Chlamydomonas reinhardtii proline--tRNA ligase (CHLRE_09g406200v5)

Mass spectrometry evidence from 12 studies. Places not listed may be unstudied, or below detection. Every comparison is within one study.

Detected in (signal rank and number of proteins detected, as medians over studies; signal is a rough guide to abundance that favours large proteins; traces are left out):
- cultured cells [no. 1200 of 2700 (10 studies, middle half 1000 to 1300)]

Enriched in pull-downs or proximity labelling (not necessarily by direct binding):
- anti-HA pull-downs from Chlamydomonas reinhardtii cells; HA-tagged uL5 pull-down (chloramphenicol) vs untagged control pull-down: 8.1-fold (n=3)
- anti-HA pull-downs from Chlamydomonas reinhardtii cells; HA-tagged uS3 pull-down (chloramphenicol) vs wild-type untagged control pull-down: quantified only in uS3 chloramphenicol (n=3)
- anti-HA pull-downs of plastid ribosomes (uL5c-HA) from Chlamydomonas reinhardtii CC-1690 cells vs anti-HA pull-downs from Chlamydomonas reinhardtii CC-1690 cells without HA-tagged protein; uL5c-HA pull-down vs untagged control, both at 25 °C: 7.9-fold (n=3)